## Proteome of bulk human colon organoids grown in culture (1 to 263 of 6846)

Human colon organoids are three-dimensional cultures of primary intestinal epithelial cells, grown from stem cells embedded in a basement-membrane gel with growth factors. Whole organoids from several culture sets were lysed and measured by label-free mass spectrometry, without separating cell types.

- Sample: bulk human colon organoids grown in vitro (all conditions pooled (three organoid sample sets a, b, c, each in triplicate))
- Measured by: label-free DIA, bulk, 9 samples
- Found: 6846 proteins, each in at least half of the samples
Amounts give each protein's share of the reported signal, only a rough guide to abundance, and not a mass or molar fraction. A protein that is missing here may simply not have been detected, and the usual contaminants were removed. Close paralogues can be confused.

1. FABP1 – Fatty acid-binding protein, liver [P07148]  66000 ppm
2. KRT19 – Keratin, type I cytoskeletal 19 [P08727]  61000 ppm
3. S100A6 – Protein S100-A6 [P06703]  22000 ppm
4. LGALS3 – Galectin-3 [P17931]  21000 ppm
5. KRT8 – Keratin, type II cytoskeletal 8 [P05787]  18000 ppm
6. CALM2 – Calmodulin-2 [P0DP24]  18000 ppm
7. S100A4 – Protein S100-A4 [P26447]  13000 ppm
8. ACTG1 – Actin, cytoplasmic 2 [P63261]  12000 ppm
9. TXN – Thioredoxin [P10599]  12000 ppm
10. AGR2 – Anterior gradient protein 2 homolog [O95994]  12000 ppm
11. H2BC18/H2BC9 – Histone H2B type 2-F [Q5QNW6]  11000 ppm
12. AHNAK – Neuroblast differentiation-associated protein AHNAK [Q09666]  9400 ppm
13. CFL1 – Cofilin-1 [P23528]  8100 ppm
14. HSPE1 – 10 kDa heat shock protein, mitochondrial [P61604]  7600 ppm
15. HSPA5 – Endoplasmic reticulum chaperone BiP [P11021]  7000 ppm
16. TPI1 – Triosephosphate isomerase [P60174]  7000 ppm
17. PTMA – Prothymosin alpha [P06454]  6700 ppm
18. PPIA – Peptidyl-prolyl cis-trans isomerase A [P62937]  6600 ppm
19. GAPDH – Glyceraldehyde-3-phosphate dehydrogenase [P04406]  6300 ppm
20. S100P – Protein S100-P [P25815]  6200 ppm
21. CEACAM5 – Cell adhesion molecule CEACAM5 [P06731]  6100 ppm
22. H2AC11/H2AC7/H2AC12/… – Histone H2A type 1 [P0C0S8]  6000 ppm
23. MYL6 – Myosin light polypeptide 6 [P60660]  5700 ppm
24. P4HB – Protein disulfide-isomerase [P07237]  5600 ppm
25. H1-4 – Histone H1.4 [P10412]  5100 ppm
26. NPM1 – Nucleophosmin [P06748]  5000 ppm
27. RPLP2 – Large ribosomal subunit protein P2 [P05387]  4900 ppm
28. FCGBP – IgGFc-binding protein [Q9Y6R7]  4800 ppm
29. TMSB4X – Thymosin beta-4 [P62328]  4700 ppm
30. EEF1B2 – Elongation factor 1-beta [P24534]  4400 ppm
31. S100A14 – Protein S100-A14 [Q9HCY8]  4300 ppm
32. S100A10 – Protein S100-A10 [P60903]  4200 ppm
33. TPM3 – Tropomyosin alpha-3 chain [P06753]  4000 ppm
34. KRT20 – Keratin, type I cytoskeletal 20 [P35900]  4000 ppm
35. UBC – Polyubiquitin-C [P0CG48]  3700 ppm
36. PFN1 – Profilin-1 [P07737]  3500 ppm
37. YWHAE – 14-3-3 protein epsilon [P62258]  3400 ppm
38. COX5B – Cytochrome c oxidase subunit 5B, mitochondrial [P10606]  3400 ppm
39. ALDOA – Fructose-bisphosphate aldolase A [P04075]  3400 ppm
40. KRT18 – Keratin, type I cytoskeletal 18 [P05783]  3300 ppm
41. PRDX1 – Peroxiredoxin-1 [Q06830]  3300 ppm
42. PDIA3 – Protein disulfide-isomerase A3 [P30101]  3300 ppm
43. YWHAZ – 14-3-3 protein zeta/delta [P63104]  3300 ppm
44. CKB – Creatine kinase B-type [P12277]  3100 ppm
45. HSPA8 – Heat shock cognate 71 kDa protein [P11142]  3100 ppm
46. LDHA – L-lactate dehydrogenase A chain [P00338]  2900 ppm
47. LGALS4 – Galectin-4 [P56470]  2900 ppm
48. S100A11 – Protein S100-A11 [P31949]  2900 ppm
49. TPM4 – Tropomyosin alpha-4 chain [P67936]  2900 ppm
50. EEF1A1 – Elongation factor 1-alpha 1 [P68104]  2900 ppm
51. TUBB4B – Tubulin beta-4B chain [P68371]  2800 ppm
52. PKM – Pyruvate kinase PKM [P14618]  2800 ppm
53. CA1 – Carbonic anhydrase 1 [P00915]  2800 ppm
54. LAMC1 – Laminin subunit gamma-1 [P11047]  2800 ppm
55. CSTB – Cystatin-B [P04080]  2800 ppm
56. MYL12A – Myosin regulatory light chain 12A [P19105]  2800 ppm
57. BAZ1A – Bromodomain adjacent to zinc finger domain protein 1A [Q9NRL2]  2700 ppm
58. HNRNPA2B1 – Heterogeneous nuclear ribonucleoproteins A2/B1 [P22626]  2700 ppm
59. ENO1 – Alpha-enolase [P06733]  2700 ppm
60. LASP1 – LIM and SH3 domain protein 1 [Q14847]  2600 ppm
61. PPA1 – Inorganic pyrophosphatase [Q15181]  2600 ppm
62. H1-5 – Histone H1.5 [P16401]  2600 ppm
63. NHERF1 – Na(+)/H(+) exchange regulatory cofactor NHE-RF1 [O14745]  2600 ppm
64. CALR – Calreticulin [P27797]  2500 ppm
65. LGALS3BP – Galectin-3-binding protein [Q08380]  2500 ppm
66. SFN – 14-3-3 protein sigma [P31947]  2400 ppm
67. HSPB1 – Heat shock protein beta-1 [P04792]  2400 ppm
68. ACTN4 – Alpha-actinin-4 [O43707]  2400 ppm
69. RPLP1 – Large ribosomal subunit protein P1 [P05386]  2300 ppm
70. CTTN – Src substrate cortactin [Q14247]  2300 ppm
71. DBI – Acyl-CoA-binding protein [P07108]  2200 ppm
72. MYH9 – Myosin-9 [P35579]  2100 ppm
73. MYL9 – Myosin regulatory light polypeptide 9 [P24844]  2100 ppm
74. PRDX5 – Peroxiredoxin-5, mitochondrial [P30044]  2100 ppm
75. HNRNPA1 – Heterogeneous nuclear ribonucleoprotein A1 [P09651]  2100 ppm
76. EEF1D – Elongation factor 1-delta [P29692]  2100 ppm
77. COX5A – Cytochrome c oxidase subunit 5A, mitochondrial [P20674]  2100 ppm
78. MARCKS – Myristoylated alanine-rich C-kinase substrate [P29966]  2000 ppm
79. MUC2 – Mucin-2 [Q02817]  2000 ppm
80. HDGF – Hepatoma-derived growth factor [P51858]  2000 ppm
81. MUC5AC – Mucin-5AC [P98088]  1900 ppm
82. LMNA – Prelamin-A/C [P02545]  1900 ppm
83. SH3TC2 – SH3 domain and tetratricopeptide repeat-containing protein 2 [Q8TF17]  1900 ppm
84. EIF5A – Eukaryotic translation initiation factor 5A-1 [P63241]  1900 ppm
85. NCL – Nucleolin [P19338]  1900 ppm
86. SOD1 – Superoxide dismutase [Cu-Zn] [P00441]  1800 ppm
87. HNRNPD – Heterogeneous nuclear ribonucleoprotein D0 [Q14103]  1800 ppm
88. PRDX2 – Peroxiredoxin-2 [P32119]  1800 ppm
89. CDH17 – Cadherin-17 [Q12864]  1800 ppm
90. TXNDC17 – Thioredoxin domain-containing protein 17 [Q9BRA2]  1800 ppm
91. FABP6 – Gastrotropin [P51161]  1700 ppm
92. IDH1 – Isocitrate dehydrogenase [NADP] cytoplasmic [O75874]  1700 ppm
93. PEBP1 – Phosphatidylethanolamine-binding protein 1 [P30086]  1700 ppm
94. ATP5F1D – ATP synthase F(1) complex subunit delta, mitochondrial [P30049]  1700 ppm
95. SET – Protein SET [Q01105]  1700 ppm
96. TUBA4A – Tubulin alpha-4A chain [P68366]  1600 ppm
97. GSN – Gelsolin [P06396]  1600 ppm
98. ATP5PD – ATP synthase peripheral stalk subunit d, mitochondrial [O75947]  1600 ppm
99. PDLIM1 – PDZ and LIM domain protein 1 [O00151]  1600 ppm
100. RPS12 – Small ribosomal subunit protein eS12 [P25398]  1500 ppm
101. STIP1 – Stress-induced-phosphoprotein 1 [P31948]  1500 ppm
102. HMGB1 – High mobility group protein B1 [P09429]  1500 ppm
103. YWHAG – 14-3-3 protein gamma [P61981]  1500 ppm
104. TSPAN8 – Tetraspanin-8 [P19075]  1500 ppm
105. TXNDC5 – Thioredoxin domain-containing protein 5 [Q8NBS9]  1500 ppm
106. HINT1 – Adenosine 5'-monophosphoramidase HINT1 [P49773]  1500 ppm
107. PIGR – Polymeric immunoglobulin receptor [P01833]  1500 ppm
108. FUS – RNA-binding protein FUS [P35637]  1500 ppm
109. HSP90B1 – Endoplasmin [P14625]  1500 ppm
110. PSCA – Prostate stem cell antigen [O43653]  1400 ppm
111. ATP5IF1 – ATPase inhibitor, mitochondrial [Q9UII2]  1400 ppm
112. CEACAM7 – Cell adhesion molecule CEACAM7 [Q14002]  1400 ppm
113. FABP5 – Fatty acid-binding protein 5 [Q01469]  1400 ppm
114. DNAH8 – Dynein axonemal heavy chain 8 [Q96JB1]  1400 ppm
115. ATP5PF – ATP synthase peripheral stalk subunit F6, mitochondrial [P18859]  1400 ppm
116. NME1 – Nucleoside diphosphate kinase A [P15531]  1400 ppm
117. LDHB – L-lactate dehydrogenase B chain [P07195]  1400 ppm
118. FLNB – Filamin-B [O75369]  1400 ppm
119. HSP90AB1 – Heat shock protein HSP 90-beta [P08238]  1300 ppm
120. PGK1 – Phosphoglycerate kinase 1 [P00558]  1300 ppm
121. CA2 – Carbonic anhydrase 2 [P00918]  1300 ppm
122. TPM1 – Tropomyosin alpha-1 chain [P09493]  1300 ppm
123. LYZ – Lysozyme C [P61626]  1300 ppm
124. ANP32A – Acidic leucine-rich nuclear phosphoprotein 32 family member A [P39687]  1300 ppm
125. RAD23B – UV excision repair protein RAD23 homolog B [P54727]  1200 ppm
126. PTGES3 – Prostaglandin E synthase 3 [Q15185]  1200 ppm
127. C1QBP – Complement component 1 Q subcomponent-binding protein, mitochondrial [Q07021]  1200 ppm
128. HSP90AA1 – Heat shock protein HSP 90-alpha [P07900]  1200 ppm
129. TPD52 – Tumor protein D52 [P55327]  1200 ppm
130. DDAH1 – N(G),N(G)-dimethylarginine dimethylaminohydrolase 1 [O94760]  1200 ppm
131. LGALS1 – Galectin-1 [P09382]  1200 ppm
132. RPL23A – Large ribosomal subunit protein uL23 [P62750]  1200 ppm
133. HSPA6 – Heat shock 70 kDa protein 6 [P17066]  1200 ppm
134. TAGLN2 – Transgelin-2 [P37802]  1200 ppm
135. TUBB – Tubulin beta chain [P07437]  1200 ppm
136. TMSB10 – Thymosin beta-10 [P63313]  1100 ppm
137. SH3BGRL3 – SH3 domain-binding glutamic acid-rich-like protein 3 [Q9H299]  1100 ppm
138. CAST – Calpastatin [P20810]  1100 ppm
139. PLS1 – Plastin-1 [Q14651]  1100 ppm
140. NACA – Nascent polypeptide-associated complex subunit alpha, muscle-specific form [E9PAV3]  1100 ppm
141. CRIP1 – Cysteine-rich protein 1 [P50238]  1100 ppm
142. CTSD – Cathepsin D [P07339]  1100 ppm
143. YWHAB – 14-3-3 protein beta/alpha [P31946]  1100 ppm
144. MISP – Mitotic interactor and substrate of PLK1 [Q8IVT2]  1000 ppm
145. POF1B – Protein POF1B [Q8WVV4]  1000 ppm
146. ATP5F1B – ATP synthase F(1) complex subunit beta, mitochondrial [P06576]  1000 ppm
147. CYB5A – Cytochrome b5 [P00167]  1000 ppm
148. HMGA1 – High mobility group protein HMG-I/HMG-Y [P17096]  1000 ppm
149. BSG – Basigin [P35613]  1000 ppm
150. TBCA – Tubulin-specific chaperone A [O75347]  1000 ppm
151. HNRNPAB – Heterogeneous nuclear ribonucleoprotein A/B [Q99729]  970 ppm
152. HNRNPDL – Heterogeneous nuclear ribonucleoprotein D-like [O14979]  960 ppm
153. PRKCSH – Glucosidase 2 subunit beta [P14314]  950 ppm
154. PARK7 – Parkinson disease protein 7 [Q99497]  950 ppm
155. CHMP4B – Charged multivesicular body protein 4b [Q9H444]  950 ppm
156. PDAP1 – 28 kDa heat- and acid-stable phosphoprotein [Q13442]  950 ppm
157. EEF2 – Elongation factor 2 [P13639]  940 ppm
158. ANPEP – Aminopeptidase N [P15144]  930 ppm
159. PRR15 – Proline-rich protein 15 [Q8IV56]  920 ppm
160. BCAS1 – Breast carcinoma-amplified sequence 1 [O75363]  910 ppm
161. CMPK1 – UMP-CMP kinase [P30085]  900 ppm
162. REG4 – Regenerating islet-derived protein 4 [Q9BYZ8]  900 ppm
163. MRPL12 – Large ribosomal subunit protein bL12m [P52815]  900 ppm
164. TUBA1A – Tubulin alpha-1A chain [Q71U36]  900 ppm
165. TKT – Transketolase [P29401]  900 ppm
166. PRDX6 – Peroxiredoxin-6 [P30041]  890 ppm
167. HSPD1 – 60 kDa heat shock protein, mitochondrial [P10809]  890 ppm
168. RRBP1 – Ribosome-binding protein 1 [Q9P2E9]  880 ppm
169. VWF – von Willebrand factor [P04275]  880 ppm, seen in 7 of 9
170. ERP29 – Endoplasmic reticulum resident protein 29 [P30040]  880 ppm
171. HSPA9 – Stress-70 protein, mitochondrial [P38646]  870 ppm
172. PGRMC1 – Membrane-associated progesterone receptor component 1 [O00264]  870 ppm
173. PSME1 – Proteasome activator complex subunit 1 [Q06323]  870 ppm
174. CAPZA1 – F-actin-capping protein subunit alpha-1 [P52907]  870 ppm
175. EIF4B – Eukaryotic translation initiation factor 4B [P23588]  850 ppm
176. HSPA1A/HSPA1B – Heat shock 70 kDa protein 1A [P0DMV8]  850 ppm
177. SRI – Sorcin [P30626]  840 ppm
178. GPA33 – Cell surface A33 antigen [Q99795]  830 ppm
179. MEP1A – Meprin A subunit alpha [Q16819]  820 ppm
180. HNRNPA3 – Heterogeneous nuclear ribonucleoprotein A3 [P51991]  800 ppm
181. LAD1 – Ladinin-1 [O00515]  800 ppm
182. CD2AP – CD2-associated protein [Q9Y5K6]  800 ppm
183. RPL29 – Large ribosomal subunit protein eL29 [P47914]  800 ppm
184. GSTP1 – Glutathione S-transferase P [P09211]  800 ppm
185. PCBD1 – Pterin-4-alpha-carbinolamine dehydratase [P61457]  790 ppm
186. PDIA6 – Protein disulfide-isomerase A6 [Q15084]  790 ppm
187. ALDH1A1 – Aldehyde dehydrogenase 1A1 [P00352]  790 ppm
188. ANXA2 – Annexin A2 [P07355]  780 ppm
189. GPI – Glucose-6-phosphate isomerase [P06744]  780 ppm
190. MYH14 – Myosin-14 [Q7Z406]  780 ppm
191. DDT – D-dopachrome decarboxylase [P30046]  780 ppm
192. BANF1 – Barrier-to-autointegration factor [O75531]  780 ppm
193. GLO1 – Lactoylglutathione lyase [Q04760]  760 ppm
194. FKBP1A – Peptidyl-prolyl cis-trans isomerase FKBP1A [P62942]  760 ppm
195. PDIA4 – Protein disulfide-isomerase A4 [P13667]  750 ppm
196. CAPRIN1 – Caprin-1 [Q14444]  750 ppm
197. TXNDC12 – Thioredoxin domain-containing protein 12 [O95881]  740 ppm
198. ST13 – Hsc70-interacting protein [P50502]  730 ppm
199. FUBP1 – Far upstream element-binding protein 1 [Q96AE4]  720 ppm
200. FTH1 – Ferritin heavy chain [P02794]  720 ppm
201. HNRNPC – Heterogeneous nuclear ribonucleoproteins C1/C2 [P07910]  720 ppm
202. SULT1A1 – Sulfotransferase 1A1 [P50225]  710 ppm
203. LIMA1 – LIM domain and actin-binding protein 1 [Q9UHB6]  700 ppm
204. CEACAM6 – Cell adhesion molecule CEACAM6 [P40199]  700 ppm
205. CLIC1 – Chloride intracellular channel protein 1 [O00299]  700 ppm
206. SOD2 – Superoxide dismutase [Mn], mitochondrial [P04179]  700 ppm
207. CLTA – Clathrin light chain A [P09496]  700 ppm
208. SSR1 – Translocon-associated protein subunit alpha [P43307]  700 ppm
209. HNRNPK – Heterogeneous nuclear ribonucleoprotein K [P61978]  690 ppm
210. SRP9 – Signal recognition particle 9 kDa protein [P49458]  690 ppm
211. RANBP1 – Ran-specific GTPase-activating protein [P43487]  690 ppm
212. DPY30 – Protein dpy-30 homolog [Q9C005]  690 ppm
213. H2BC26 – Histone H2B type 3-B [Q8N257]  680 ppm
214. NASP – Nuclear autoantigenic sperm protein [P49321]  680 ppm
215. H4C1 – Histone H4 [P62805]  680 ppm
216. SPTAN1 – Spectrin alpha chain, non-erythrocytic 1 [Q13813]  680 ppm
217. NDRG1 – Protein NDRG1 [Q92597]  670 ppm
218. CDV3 – Protein CDV3 homolog [Q9UKY7]  670 ppm
219. CLTB – Clathrin light chain B [P09497]  660 ppm
220. ADIRF – Adipogenesis regulatory factor [Q15847]  650 ppm
221. TMA7 – Translation machinery-associated protein 7 [Q9Y2S6]  650 ppm
222. COX6B1 – Cytochrome c oxidase subunit 6B1 [P14854]  640 ppm
223. ENSA – Alpha-endosulfine [O43768]  640 ppm
224. SCP2 – Sterol carrier protein 2 [P22307]  640 ppm
225. RAN – GTP-binding nuclear protein Ran [P62826]  630 ppm
226. FAU – Ubiquitin-like FUBI-ribosomal protein eS30 fusion protein [P62861]  630 ppm
227. DSG2 – Desmoglein-2 [Q14126]  630 ppm
228. SERBP1 – SERPINE1 mRNA-binding protein 1 [Q8NC51]  630 ppm
229. CALU – Calumenin [O43852]  620 ppm
230. SRSF3 – Serine/arginine-rich splicing factor 3 [P84103]  620 ppm
231. ABRACL – Costars family protein ABRACL [Q9P1F3]  610 ppm
232. AGR3 – Anterior gradient protein 3 [Q8TD06]  610 ppm
233. RPL12 – Large ribosomal subunit protein uL11 [P30050]  610 ppm
234. MESD – LRP chaperone MESD [Q14696]  610 ppm
235. MDH1 – Malate dehydrogenase, cytoplasmic [P40925]  610 ppm
236. MUC5B – Mucin-5B [Q9HC84]  600 ppm
237. TPT1 – Translationally-controlled tumor protein [P13693]  600 ppm
238. MUC13 – Mucin-13 [Q9H3R2]  600 ppm
239. CNPY2 – Protein canopy homolog 2 [Q9Y2B0]  600 ppm
240. PAFAH1B2 – Platelet-activating factor acetylhydrolase IB subunit alpha2 [P68402]  600 ppm
241. LRRFIP1 – Leucine-rich repeat flightless-interacting protein 1 [Q32MZ4]  600 ppm
242. ABCB9 – ABC-type oligopeptide transporter ABCB9 [Q9NP78]  600 ppm
243. STMN1 – Stathmin [P16949]  590 ppm
244. RPS21 – Small ribosomal subunit protein eS21 [P63220]  590 ppm
245. DCTN2 – Dynactin subunit 2 [Q13561]  590 ppm
246. FKBP3 – Peptidyl-prolyl cis-trans isomerase FKBP3 [Q00688]  580 ppm
247. CKMT1A – Creatine kinase U-type, mitochondrial [P12532]  580 ppm
248. SELENBP1 – Methanethiol oxidase [Q13228]  580 ppm
249. TTC13 – Tetratricopeptide repeat protein 13 [Q8NBP0]  580 ppm
250. EZR – Ezrin [P15311]  580 ppm
251. CTSE – Cathepsin E [P14091]  570 ppm
252. QSOX1 – Sulfhydryl oxidase 1 [O00391]  570 ppm
253. WDR1 – WD repeat-containing protein 1 [O75083]  570 ppm
254. PLIN3 – Perilipin-3 [O60664]  560 ppm
255. CDH1 – Cadherin-1 [P12830]  560 ppm
256. ALDOC – Fructose-bisphosphate aldolase C [P09972]  550 ppm
257. EWSR1 – RNA-binding protein EWS [Q01844]  550 ppm
258. H3-3A – Histone H3.3 [P84243]  550 ppm
259. PPIB – Peptidyl-prolyl cis-trans isomerase B [P23284]  540 ppm
260. OSTF1 – Osteoclast-stimulating factor 1 [Q92882]  540 ppm
261. MAP4 – Microtubule-associated protein 4 [P27816]  540 ppm
262. CD9 – CD9 antigen [P21926]  530 ppm
263. LMNB1 – Lamin-B1 [P20700]  530 ppm

The fatty acid carrier FABP1, keratins 19, 8 and 20 and CEACAM5 sit near the top, typical of colonic epithelial cells, together with many S100 proteins. Laminins and nidogen-1 also rank high and probably derive in part from the embedding gel. The material pools organoid sets that may have been grown under different culture conditions.